== cidC – Pyruvate oxidase, Staphylococcus aureus ==

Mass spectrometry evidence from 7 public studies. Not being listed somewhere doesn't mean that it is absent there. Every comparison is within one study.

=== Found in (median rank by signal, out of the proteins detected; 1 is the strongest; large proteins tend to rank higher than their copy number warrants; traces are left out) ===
- cultured cells | no. 210 of 1400 (7 studies, 140 to 510)

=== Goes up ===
- 500 µM 2,2-dipyridyl (6 h) vs untreated — Staphylococcus aureus USA300 LAC wild-type cells grown in TSB — 1.9x (n=3)
- cefazolin (16 µg/mL) vs untreated — Staphylococcus aureus USA300 JE2 cultures in BHI broth — 1.5x (n=3)
- growth on bovine serum vs growth on BHI — Staphylococcus aureus JE2 (MRSA) cultures grown on agar — 4.9x (n=5)
- growth in milk vs growth on BHI — Staphylococcus aureus JE2 (MRSA) cultures grown on agar — 1.9x (n=5)

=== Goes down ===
- 6 µM L15 (5 h) vs DMSO — Staphylococcus aureus USA300 Lac (JE2) cells — 2.2x (n=4)
- 16 h vs 3 h of growth — secreted proteins from Staphylococcus aureus USA300 LAC cultures grown in TSB — 1.6x (n=4)
- growth in milk vs growth on bovine serum — Staphylococcus aureus JE2 (MRSA) cultures grown on agar — 2.4x (n=5)